# Lcorl (Ligand-dependent nuclear receptor corepressor-like protein) in Mus musculus

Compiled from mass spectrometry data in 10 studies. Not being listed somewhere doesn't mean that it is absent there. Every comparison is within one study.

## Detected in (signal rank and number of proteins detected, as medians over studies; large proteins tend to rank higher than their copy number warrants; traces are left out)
* J774A.1 cells: rank 110 of 430 (1 study)
* J774A.1 cells (Mus musculus with Mycobacterium smegmatis): rank 160 of 430 (1 study)
* hepatoma cells: rank 3900 of 8600 (1 study)
* MIN6 cells: rank 4000 of 8300 (1 study)
* round spermatids: rank 4000 of 7000 (1 study)
* retina: rank 3900 of 5800 (1 study)

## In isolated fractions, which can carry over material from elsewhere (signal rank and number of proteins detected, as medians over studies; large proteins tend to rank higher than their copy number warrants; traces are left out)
* embryonic stem cells, chromatin: rank 1600 of 7900 (1 study)

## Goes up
* EpCAM+ colonic epithelial cells sorted from distal colon of C57BL/6 mice | wild-type C. rodentium-attached cells (6 dpi) vs uninfected | 1.5x (n=3)
* EpCAM+ colonic epithelial cells sorted from distal colon of C57BL/6 mice | CRM12 C. rodentium-attached cells (6 dpi) vs uninfected | 1.4x (n=3)
* sorted male germ cells from mouse testis | early pachytene vs zygotene spermatocytes | 5.7x (n=3)

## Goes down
* cytoplasmic fraction of bone marrow cells from INR leukemic mice co-cultured with bone marrow endothelial cells | Compound 27 Elovl1 inhibitor (5 days) vs vehicle | 2.1x (n=3)
* retina of mice | Ddx41 KI/KI knock-in vs wild type | 2.6x (n=3)
* sorted male germ cells from mouse testis | round spermatids vs late diplotene spermatocytes | 2.6x (n=3)

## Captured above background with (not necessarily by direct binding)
* streptavidin pull-downs from mouse embryonic stem cells stably expressing BirA* fusion proteins | BirA*-LSD1 pull-down vs BirA*-NLS, before retinoic acid | 11x (n=4)
* streptavidin pull-downs from mouse embryonic stem cells stably expressing BirA* fusion proteins | BirA*-LSD1 pull-down vs BirA*-NLS, retinoic acid for 24 h | 34x (n=4)
* streptavidin pull-downs from mouse embryonic stem cells stably expressing BirA* fusion proteins | BirA*-LSD1 pull-down vs BirA*-NLS, retinoic acid for 66 h | 89x (n=4)